NP_001124208.1 – bifunctional purine biosynthesis protein ATIC, Sus scrofa

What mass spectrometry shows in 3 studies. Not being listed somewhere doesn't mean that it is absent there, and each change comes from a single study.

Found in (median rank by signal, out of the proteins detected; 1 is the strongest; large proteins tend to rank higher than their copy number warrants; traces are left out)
muscle satellite cells	rank 910 of 2700 (1 study)
heart	rank 1000 of 1700 (1 study)
skeletal muscle	rank 1200 of 2100 (1 study)